acnB Aconitate hydratase B in Cupriavidus metallidurans [Q1LCH1]

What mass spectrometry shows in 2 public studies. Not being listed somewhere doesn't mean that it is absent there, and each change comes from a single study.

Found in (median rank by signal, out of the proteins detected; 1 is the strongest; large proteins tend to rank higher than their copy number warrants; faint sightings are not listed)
cultured cells | no. 130 of 1900 (2 studies, 48 to 210)

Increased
Cupriavidus metallidurans CH34 cells in mineral water; copper (5 days) vs untreated: 2.6x (n=3)
Cupriavidus metallidurans CH34 cells in mineral water; copper ions (2 days) vs untreated: 3.2x (n=3)
Cupriavidus metallidurans CH34 cells in mineral water; copper ions (3 days) vs untreated: 4x (n=3)
Cupriavidus metallidurans CH34 cells in mineral water; copper ions (4 days) vs untreated: 5.3x (n=3)